**At4g23560 – Endoglucanase 20, Arabidopsis thaliana [Q9SUS0]**

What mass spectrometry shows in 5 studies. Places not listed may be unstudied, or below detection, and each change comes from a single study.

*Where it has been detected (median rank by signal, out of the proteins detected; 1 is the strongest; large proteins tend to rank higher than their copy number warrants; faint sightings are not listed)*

- seed: rank 1500 of 7800 (1 study)
- seedling: rank 2400 of 5000 (3 studies, 2100 to 4300)

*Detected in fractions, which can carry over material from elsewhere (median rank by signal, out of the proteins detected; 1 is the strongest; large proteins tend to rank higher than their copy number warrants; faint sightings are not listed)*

- seed, polysomes: rank 680 of 6400 (1 study)
- seed, monosomes: rank 970 of 5900 (1 study)

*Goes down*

- 24 h white light vs 0 h (etiolated), in whole seedlings of Arabidopsis thaliana Col-0 grown 3 days in the dark: 1.6x (n=3)
- 48 h white light vs 0 h (etiolated), in whole seedlings of Arabidopsis thaliana Col-0 grown 3 days in the dark: 3.8x (n=3)
- 72 h white light vs 0 h (etiolated), in whole seedlings of Arabidopsis thaliana Col-0 grown 3 days in the dark: 9.5x (n=3)
- 96 h white light vs 0 h (etiolated), in whole seedlings of Arabidopsis thaliana Col-0 grown 3 days in the dark: 18x (n=3)